== Peripherin (prph), Danio rerio [Q502Q7] ==

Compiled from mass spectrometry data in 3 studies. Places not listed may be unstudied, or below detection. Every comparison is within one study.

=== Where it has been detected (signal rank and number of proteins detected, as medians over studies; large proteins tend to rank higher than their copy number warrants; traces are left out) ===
- atrium	rank 460 of 5300 (1 study)
- medulla oblongata	rank 250 of 580 (1 study)
- ventricle	rank 2300 of 5000 (1 study)
- larval trunk	rank 2500 of 5700 (1 study)